Title: Saccharomyces cerevisiae VPS4-associated protein 1 (VFA1) [P40080]

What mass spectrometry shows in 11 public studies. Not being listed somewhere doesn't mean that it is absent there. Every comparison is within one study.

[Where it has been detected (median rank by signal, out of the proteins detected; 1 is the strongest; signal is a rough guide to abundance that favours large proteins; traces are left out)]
- cultured cells  #2300 of 3800 (8 studies, middle half 2100 to 2700)

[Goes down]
- Saccharomyces cerevisiae cells; 2 h recovery vs YPE growth, wild type: 1.6-fold (n=3)

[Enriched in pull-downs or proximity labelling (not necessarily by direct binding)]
- anti-HA pull-downs from Saccharomyces cerevisiae cell lysates; HA-PUB1 mutant N pull-down vs background control pull-down: quantified only in PUB1 mutant N (n=5)

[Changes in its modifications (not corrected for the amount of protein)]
- S119 phosphorylation (P40080): Saccharomyces cerevisiae cells grown in synthetic dextrose complete medium; rapamycin for 1 h vs untreated, in npr1 deletion cells: 1.6-fold lower (n=3)